## LOC100305705 (Histone H2A) in Glycine max

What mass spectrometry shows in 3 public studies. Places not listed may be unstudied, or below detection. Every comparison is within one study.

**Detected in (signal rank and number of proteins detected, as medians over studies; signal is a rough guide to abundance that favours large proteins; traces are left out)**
  radicle | #140 of 3100 (1 study)
  tofu | #320 of 1300 (1 study)
  root | #850 of 5500 (1 study)

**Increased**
  flooding (2 days) vs non-flooded, in mutant line [roots including hypocotyl of 4-day-old soybean seedlings, flooding-tolerant mutant line]: 1.6× (n=3)